At3g17930, DAC, Arabidopsis thaliana [AT3G17930]

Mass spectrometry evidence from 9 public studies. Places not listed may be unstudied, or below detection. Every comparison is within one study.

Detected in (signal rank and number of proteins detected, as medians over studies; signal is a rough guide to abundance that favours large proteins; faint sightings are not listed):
* leaf epidermis (Arabidopsis thaliana with Fusarium graminearum): rank 1900 of 3600 (1 study)
* shoot: rank 2400 of 4500 (2 studies, 2100 to 2700)
* seedling: rank 3600 of 5400 (3 studies, 2600 to 3700)

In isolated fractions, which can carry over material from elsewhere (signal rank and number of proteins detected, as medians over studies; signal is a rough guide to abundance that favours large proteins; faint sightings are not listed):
* shoot, thylakoids: rank 320 of 2600 (1 study)

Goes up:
* 24 h white light vs 0 h (etiolated) — whole seedlings of Arabidopsis thaliana Col-0 grown 3 days in the dark — 2.1x (n=3)
* 48 h white light vs 0 h (etiolated) — whole seedlings of Arabidopsis thaliana Col-0 grown 3 days in the dark — 7.1x (n=3)
* 72 h white light vs 0 h (etiolated) — whole seedlings of Arabidopsis thaliana Col-0 grown 3 days in the dark — 6.5x (n=3)
* 96 h white light vs 0 h (etiolated) — whole seedlings of Arabidopsis thaliana Col-0 grown 3 days in the dark — 9.6x (n=3)

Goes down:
* pNHP1 line vs wild type — leaves of 28-day-old Arabidopsis thaliana plants — 1.8x (n=3)
* pNHP2 line vs wild type — leaves of 28-day-old Arabidopsis thaliana plants — 1.7x (n=3)
* nitrogen starvation vs control with nitrogen — Arabidopsis thaliana Col-0 plants — 4.1x (n=4)